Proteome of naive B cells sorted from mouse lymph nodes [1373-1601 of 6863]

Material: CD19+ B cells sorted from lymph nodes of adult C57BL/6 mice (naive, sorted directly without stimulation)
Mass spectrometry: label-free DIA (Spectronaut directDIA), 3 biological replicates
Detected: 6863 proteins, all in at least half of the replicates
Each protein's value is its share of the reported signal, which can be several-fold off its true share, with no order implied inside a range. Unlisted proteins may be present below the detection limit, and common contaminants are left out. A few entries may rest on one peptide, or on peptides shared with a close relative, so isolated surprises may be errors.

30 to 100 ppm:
{"gene name": "A2m", "description": "Alpha-2-macroglobulin-P"}
{"gene name": "Abcd1", "description": "ATP-binding cassette sub-family D member 1"}
{"gene name": "Abi1", "description": "Abl interactor 1"}
{"gene name": "Abracl", "description": "Costars family protein ABRACL"}
{"gene name": "Adrm1", "description": "Proteasomal ubiquitin receptor ADRM1"}
{"gene name": "Afg3l2", "description": "Mitochondrial inner membrane m-AAA protease component AFG3L2"}
{"gene name": "Ak3", "description": "GTP:AMP phosphotransferase AK3, mitochondrial"}
{"gene name": "Akr7a2", "description": "Aflatoxin B1 aldehyde reductase member 2"}
{"gene name": "Alad", "description": "Delta-aminolevulinic acid dehydratase"}
{"gene name": "Aldh16a1", "description": "Aldehyde dehydrogenase family 16 member A1"}
{"gene name": "Ankrd13a", "description": "Ankyrin repeat domain-containing protein 13A"}
{"gene name": "Anxa1", "description": "Annexin A1"}
{"gene name": "Ap2a2", "description": "AP-2 complex subunit alpha-2"}
{"gene name": "Ap2m1", "description": "AP-2 complex subunit mu"}
{"gene name": "Apip", "description": "Methylthioribulose-1-phosphate dehydratase"}
{"gene name": "Apmap", "description": "Adipocyte plasma membrane-associated protein"}
{"gene name": "Arf5", "description": "ADP-ribosylation factor 5"}
{"gene name": "Arhgef18", "description": "Rho guanine nucleotide exchange factor 18"}
{"gene name": "Arhgef7", "description": "Rho guanine nucleotide exchange factor 7"}
{"gene name": "Arl8b", "description": "ADP-ribosylation factor-like protein 8B"}
{"gene name": "Atad3a", "description": "ATPase family AAA domain-containing protein 3A"}
{"gene name": "Atp5f1e", "description": "ATP synthase F(1) complex subunit epsilon, mitochondrial"}
{"gene name": "Atp6v1e1", "description": "V-type proton ATPase subunit E 1"}
{"gene name": "Atrx", "description": "Transcriptional regulator ATRX"}
{"gene name": "Bag5", "description": "BAG family molecular chaperone regulator 5"}
{"gene name": "Baz1a", "description": "Bromodomain adjacent to zinc finger domain protein 1A"}
{"gene name": "Bcat2", "description": "Branched-chain-amino-acid aminotransferase, mitochondrial"}
{"gene name": "Bptf", "description": "E9Q6Bromodomain PHD finger transcription factor"}
{"gene name": "C1qbp", "description": "Complement component 1 Q subcomponent-binding protein, mitochondrial"}
{"gene name": "C3", "description": "Complement C3"}
{"gene name": "Ca2", "description": "Carbonic anhydrase 2"}
{"gene name": "Caprin1", "description": "Caprin-1"}
{"gene name": "Cc2d1b", "description": "Coiled-coil and C2 domain-containing protein 1B"}
{"gene name": "Cd47", "description": "Leukocyte surface antigen CD47"}
{"gene name": "Cdipt", "description": "CDP-diacylglycerol--inositol 3-phosphatidyltransferase"}
{"gene name": "Cdk11b", "description": "Cyclin-dependent kinase 11B"}
{"gene name": "Cdk13", "description": "Cyclin-dependent kinase 13"}
{"gene name": "Cdv3", "description": "Protein CDV3"}
{"gene name": "Celf1", "description": "CUGBP Elav-like family member 1"}
{"gene name": "Cep135", "description": "Centrosomal protein of 135 kDa"}
{"gene name": "Cept1", "description": "Choline/ethanolaminephosphotransferase 1"}
{"gene name": "Cggbp1", "description": "CGG triplet repeat-binding protein 1"}
{"gene name": "Chchd3", "description": "MICOS complex subunit Mic19"}
{"gene name": "Chordc1", "description": "Cysteine and histidine-rich domain-containing protein 1"}
{"gene name": "Cirbp", "description": "Cold-inducible RNA-binding protein"}
{"gene name": "Clic4", "description": "Chloride intracellular channel protein 4"}
{"gene name": "Cntrl", "description": "Centriolin"}
{"gene name": "Cobll1", "description": "Cordon-bleu protein-like 1"}
{"gene name": "Cope", "description": "Coatomer subunit epsilon"}
{"gene name": "Copz1", "description": "Coatomer subunit zeta-1"}
{"gene name": "Cr2", "description": "Complement receptor type 2"}
{"gene name": "Creb1", "description": "Cyclic AMP-responsive element-binding protein 1"}
{"gene name": "Crnkl1", "description": "Crooked neck-like protein 1"}
{"gene name": "Cstb", "description": "Cystatin-B"}
{"gene name": "Ctdp1", "description": "RNA polymerase II subunit A C-terminal domain phosphatase"}
{"gene name": "Ctsc", "description": "Dipeptidyl peptidase 1"}
{"gene name": "Ctsh", "description": "Pro-cathepsin H"}
{"gene name": "Cul3", "description": "Cullin-3"}
{"gene name": "Cul4b", "description": "Cullin-4B"}
{"gene name": "Cul5", "description": "Cullin-5"}
{"gene name": "Cwf19l1", "description": "CWF19-like protein 1"}
{"gene name": "Def6", "description": "Differentially expressed in FDCP 6"}
{"gene name": "Dennd4b", "description": "DENN domain-containing protein 4B"}
{"gene name": "Dguok", "description": "Deoxyguanosine kinase, mitochondrial"}
{"gene name": "Dhx16", "description": "G3X8RNA helicase"}
{"gene name": "Dhx8", "description": "ATP-dependent RNA helicase DHX8"}
{"gene name": "Dnajb11", "description": "DnaJ homolog subfamily B member 11"}
{"gene name": "Drg1", "description": "Developmentally-regulated GTP-binding protein 1"}
{"gene name": "Dus3l", "description": "tRNA-dihydrouridine(47) synthase [NAD(P)(+)]-like"}
{"gene name": "Eea1", "description": "Early endosome antigen 1"}
{"gene name": "Eif1a", "description": "Eukaryotic translation initiation factor 1A"}
{"gene name": "Eif2a", "description": "Eukaryotic translation initiation factor 2A"}
{"gene name": "Eif2s3x", "description": "Eukaryotic translation initiation factor 2 subunit 3, X-linked"}
{"gene name": "Eif3j2", "description": "Eukaryotic translation initiation factor 3 subunit J-B"}
{"gene name": "Eif3k", "description": "Eukaryotic translation initiation factor 3 subunit K"}
{"gene name": "Eif4e", "description": "Eukaryotic translation initiation factor 4E"}
{"gene name": "Elp1", "description": "Elongator complex protein 1"}
{"gene name": "Eml2", "description": "Echinoderm microtubule-associated protein-like 2"}
{"gene name": "Epb41", "description": "Protein 4.1"}
{"gene name": "Eral1", "description": "GTPase Era, mitochondrial"}
{"gene name": "Exosc4", "description": "Exosome complex component RRP41"}
{"gene name": "Exosc5", "description": "Exosome complex component RRP46"}
{"gene name": "Exosc6", "description": "Exosome complex component MTR3"}
{"gene name": "Exosc7", "description": "Exosome complex exonuclease RRP42"}
{"gene name": "Exosc8", "description": "Exosome complex component RRP43"}
{"gene name": "Exosc9", "description": "Exosome complex component RRP45"}
{"gene name": "Faf2", "description": "FAS-associated factor 2"}
{"gene name": "FAM120A", "description": "Constitutive coactivator of PPAR-gamma-like protein 1"}
{"gene name": "Fdxr", "description": "NADPH:adrenodoxin oxidoreductase, mitochondrial"}
{"gene name": "Fgd2", "description": "FYVE, RhoGEF and PH domain-containing protein 2"}
{"gene name": "Fip1l1", "description": "Pre-mRNA 3'-end-processing factor FIP1"}
{"gene name": "Fkbp15", "description": "FK506-binding protein 15"}
{"gene name": "Fli1", "description": "Friend leukemia integration 1 transcription factor"}
{"gene name": "Foxp1", "description": "Forkhead box protein P1"}
{"gene name": "Gak", "description": "Cyclin-G-associated kinase"}
{"gene name": "Galk1", "description": "Galactokinase"}
{"gene name": "Get3", "description": "ATPase GET3"}
{"gene name": "Glrx3", "description": "Glutaredoxin-3"}
{"gene name": "Gmppb", "description": "Mannose-1-phosphate guanylyltransferase catalytic subunit beta"}
{"gene name": "Gorasp2", "description": "Golgi reassembly-stacking protein 2"}
{"gene name": "Gps1", "description": "COP9 signalosome complex subunit 1"}
{"gene name": "Grk6", "description": "G protein-coupled receptor kinase 6"}
{"gene name": "Grpel1", "description": "GrpE protein homolog 1, mitochondrial"}
{"gene name": "Gtf2b", "description": "Transcription initiation factor IIB"}
{"gene name": "Gtpbp1", "description": "GTP-binding protein 1"}
{"gene name": "Hdlbp", "description": "Vigilin"}
{"gene name": "Hectd3", "description": "E3 ubiquitin-protein ligase HECTD3"}
{"gene name": "Hsdl1", "description": "Inactive hydroxysteroid dehydrogenase-like protein 1"}
{"gene name": "Hspa4l", "description": "Heat shock 70 kDa protein 4L"}
{"gene name": "Iah1", "description": "Isoamyl acetate-hydrolyzing esterase 1 homolog"}
{"gene name": "Ilkap", "description": "Integrin-linked kinase-associated serine/threonine phosphatase 2C"}
{"gene name": "Ints3", "description": "Integrator complex subunit 3"}
{"gene name": "Isg20l2", "description": "Interferon-stimulated 20 kDa exonuclease-like 2"}
{"gene name": "Itpr1", "description": "Inositol 1,4,5-trisphosphate-gated calcium channel ITPR1"}
{"gene name": "Jak1", "description": "Tyrosine-protein kinase JAK1"}
{"gene name": "Kbtbd11", "description": "Kelch repeat and BTB domain-containing protein 11"}
{"gene name": "Kcnab2", "description": "Voltage-gated potassium channel subunit beta-2"}
{"gene name": "Kdm3b", "description": "Lysine-specific demethylase 3B"}
{"gene name": "Kpna4", "description": "Importin subunit alpha-3"}
{"gene name": "Malt1", "description": "Mucosa-associated lymphoid tissue lymphoma translocation protein 1 homolog"}
{"gene name": "Mcm2", "description": "DNA replication licensing factor MCM2"}
{"gene name": "Mcm4", "description": "DNA replication licensing factor MCM4"}
{"gene name": "Mdm1", "description": "Nuclear protein MDM1"}
{"gene name": "Metap2", "description": "Methionine aminopeptidase 2"}
{"gene name": "Mif", "description": "Macrophage migration inhibitory factor"}
{"gene name": "Mrto4", "description": "mRNA turnover protein 4 homolog"}
{"gene name": "Mycbp2", "description": "E3 ubiquitin-protein ligase MYCBP2"}
{"gene name": "Naxe", "description": "NAD(P)H-hydrate epimerase"}
{"gene name": "Ndufa13", "description": "NADH dehydrogenase [ubiquinone] 1 alpha subcomplex subunit 13"}
{"gene name": "Ndufb4", "description": "NADH dehydrogenase [ubiquinone] 1 beta subcomplex subunit 4"}
{"gene name": "Nek7", "description": "Serine/threonine-protein kinase Nek7"}
{"gene name": "Nmi", "description": "N-myc-interactor"}
{"gene name": "Nmt1", "description": "Glycylpeptide N-tetradecanoyltransferase 1"}
{"gene name": "Nolc1", "description": "Nucleolar and coiled-body phosphoprotein 1"}
{"gene name": "Nop10", "description": "H/ACA ribonucleoprotein complex subunit 3"}
{"gene name": "Nub1", "description": "NEDD8 ultimate buster 1"}
{"gene name": "Nup160", "description": "Nuclear pore complex protein Nup160"}
{"gene name": "Osgep", "description": "tRNA N6-adenosine threonylcarbamoyltransferase"}
{"gene name": "Oxct1", "description": "Succinyl-CoA:3-ketoacid coenzyme A transferase 1, mitochondrial"}
{"gene name": "Oxsr1", "description": "Serine/threonine-protein kinase OSR1"}
{"gene name": "Papola", "description": "Poly(A) polymerase alpha"}
{"gene name": "Parp14", "description": "Protein mono-ADP-ribosyltransferase PARP14"}
{"gene name": "Pbrm1", "description": "Protein polybromo-1"}
{"gene name": "Pcca", "description": "Propionyl-CoA carboxylase alpha chain, mitochondrial"}
{"gene name": "Pdcd5", "description": "Programmed cell death protein 5"}
{"gene name": "Pdcd6", "description": "Programmed cell death protein 6"}
{"gene name": "Pdlim5", "description": "PDZ and LIM domain protein 5"}
{"gene name": "Pfdn2", "description": "Prefoldin subunit 2"}
{"gene name": "Pitpnb", "description": "Phosphatidylinositol transfer protein beta isoform"}
{"gene name": "Pitrm1", "description": "Presequence protease, mitochondrial"}
{"gene name": "Pkn1", "description": "Serine/threonine-protein kinase N1"}
{"gene name": "Pmpcb", "description": "Mitochondrial-processing peptidase subunit beta"}
{"gene name": "Pold2", "description": "DNA polymerase delta subunit 2"}
{"gene name": "Ppih", "description": "Peptidyl-prolyl cis-trans isomerase H"}
{"gene name": "Ppwd1", "description": "Peptidylprolyl isomerase domain and WD repeat-containing protein 1"}
{"gene name": "Prp4k", "description": "Serine/threonine-protein kinase PRP4 homolog"}
{"gene name": "Prpf38b", "description": "Pre-mRNA-splicing factor 38B"}
{"gene name": "Ptpn11", "description": "Tyrosine-protein phosphatase non-receptor type 11"}
{"gene name": "Pura", "description": "Transcriptional activator protein Pur-alpha"}
{"gene name": "Pycr3", "description": "Pyrroline-5-carboxylate reductase 3"}
{"gene name": "Pym1", "description": "Partner of Y14 and mago"}
{"gene name": "QNG1", "description": "Queuosine 5'-phosphate N-glycosylase/hydrolase"}
{"gene name": "Qrich1", "description": "Transcriptional regulator QRICH1"}
{"gene name": "Rab43", "description": "Ras-related protein Rab-43"}
{"gene name": "Rasgrp2", "description": "RAS guanyl-releasing protein 2"}
{"gene name": "Rbbp5", "description": "Retinoblastoma-binding protein 5"}
{"gene name": "Rbm10", "description": "RNA-binding protein 10"}
{"gene name": "Rbm12", "description": "RNA-binding protein 12"}
{"gene name": "Rbm15", "description": "RNA-binding protein 15"}
{"gene name": "Rbm17", "description": "Splicing factor 45"}
{"gene name": "Rbm22", "description": "Pre-mRNA-splicing factor RBM22"}
{"gene name": "Rbm27", "description": "RNA-binding protein 27"}
{"gene name": "Rhof", "description": "Rho-related GTP-binding protein RhoF"}
{"gene name": "Rif1", "description": "Telomere-associated protein RIF1"}
{"gene name": "Rnpep", "description": "Aminopeptidase B"}
{"gene name": "Rpa2", "description": "Replication protein A 32 kDa subunit"}
{"gene name": "Rps6ka5", "description": "Ribosomal protein S6 kinase alpha-5"}
{"gene name": "Rras2", "description": "Ras-related protein R-Ras2"}
{"gene name": "Rrp12", "description": "RRP12-like protein"}
{"gene name": "Rtf1", "description": "RNA polymerase-associated protein RTF1 homolog"}
{"gene name": "Samm50", "description": "Sorting and assembly machinery component 50 homolog"}
{"gene name": "Scaf4", "description": "SR-related and CTD-associated factor 4"}
{"gene name": "Scp2", "description": "Sterol carrier protein 2"}
{"gene name": "Sec23a", "description": "Protein transport protein Sec23A"}
{"gene name": "Sec24b", "description": "Q80Sec24 related gene family, member B (S. cerevisiae)"}
{"gene name": "Sema4d", "description": "Semaphorin-4D"}
{"gene name": "Septin2", "description": "Septin-2"}
{"gene name": "Septin9", "description": "Septin-9"}
{"gene name": "Sf3a2", "description": "Splicing factor 3A subunit 2"}
{"gene name": "Sf3b6", "description": "Splicing factor 3B subunit 6"}
{"gene name": "Slc25a13", "description": "Electrogenic aspartate/glutamate antiporter SLC25A13, mitochondrial"}
{"gene name": "Slc39a8", "description": "Metal cation symporter ZIP8"}
{"gene name": "Slfn5", "description": "Schlafen family member 5"}
{"gene name": "Slk", "description": "STE20-like serine/threonine-protein kinase"}
{"gene name": "Sltm", "description": "SAFB-like transcription modulator"}
{"gene name": "Smarca2", "description": "SWI/SNF-related matrix-associated actin-dependent regulator of chromatin subfamily A member 2"}
{"gene name": "Snrpf", "description": "Small nuclear ribonucleoprotein F"}
{"gene name": "Snx1", "description": "Sorting nexin-1"}
{"gene name": "Snx12", "description": "Sorting nexin-12"}
{"gene name": "Sp4", "description": "Transcription factor Sp4"}
{"gene name": "Spcs3", "description": "Signal peptidase complex subunit 3"}
{"gene name": "Srp54", "description": "Signal recognition particle subunit SRP54"}
{"gene name": "Srrm1", "description": "Serine/arginine repetitive matrix protein 1"}
{"gene name": "Srsf11", "description": "E9Q6Serine and arginine-rich splicing factor 11"}
{"gene name": "Stap1", "description": "Signal-transducing adaptor protein 1"}
{"gene name": "Stk26", "description": "Serine/threonine-protein kinase 26"}
{"gene name": "Strbp", "description": "Spermatid perinuclear RNA-binding protein"}
{"gene name": "Stxbp2", "description": "Syntaxin-binding protein 2"}
{"gene name": "Sumo1", "description": "Small ubiquitin-related modifier 1"}
{"gene name": "Tbca", "description": "Tubulin-specific chaperone A"}
{"gene name": "Tlr9", "description": "Toll-like receptor 9"}
{"gene name": "Tm9sf2", "description": "Transmembrane 9 superfamily member 2"}
{"gene name": "Trp53i11", "description": "Tumor protein p53-inducible protein 11"}
{"gene name": "Tsr1", "description": "Pre-rRNA-processing protein TSR1 homolog"}
{"gene name": "Ttc38", "description": "Tetratricopeptide repeat protein 38"}
{"gene name": "Ube2k", "description": "Ubiquitin-conjugating enzyme E2 K"}
{"gene name": "Uchl5", "description": "Ubiquitin carboxyl-terminal hydrolase isozyme L5"}
{"gene name": "Umps", "description": "Uridine 5'-monophosphate synthase"}
{"gene name": "Uqcrb", "description": "Cytochrome b-c1 complex subunit 7"}
{"gene name": "Usp4", "description": "Ubiquitin carboxyl-terminal hydrolase 4"}
{"gene name": "Utp18", "description": "U3 small nucleolar RNA-associated protein 18 homolog"}
{"gene name": "Utp20", "description": "Small subunit processome component 20 homolog"}
{"gene name": "Vcl", "description": "Vinculin"}
{"gene name": "Vcpip1", "description": "Deubiquitinating protein VCPIP1"}
{"gene name": "Washc5", "description": "WASH complex subunit 5"}
{"gene name": "Xpo5", "description": "Exportin-5"}
{"gene name": "Znf512", "description": "Zinc finger protein 512"}
{"gene name": "Znf638", "description": "Zinc finger protein 638"}
{"gene name": "Zzef1", "description": "Zinc finger ZZ-type and EF-hand domain-containing protein 1"}